**Vitis vinifera VIT_05s0077g00410 (Stress-response A/B barrel domain-containing protein)**

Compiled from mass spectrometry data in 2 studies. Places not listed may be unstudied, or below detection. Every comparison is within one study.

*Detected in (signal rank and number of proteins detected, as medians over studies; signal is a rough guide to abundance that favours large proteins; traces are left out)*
leaf (Vitis vinifera with Grapevine red blotch virus)	#360 of 3000 (1 study)
leaf	#350 of 2900 (1 study)
leaf petiole (Vitis vinifera with Grapevine red blotch virus)	#800 of 4000 (1 study)
leaf petiole	#890 of 3900 (1 study)
berry skin (Vitis vinifera with Vitis berlandieri with Vitis riparia)	#640 of 1000 (1 study)
young leaf	#1300 of 2400 (1 study)
young leaf (Vitis vinifera with Grapevine red blotch virus)	#1300 of 2400 (1 study)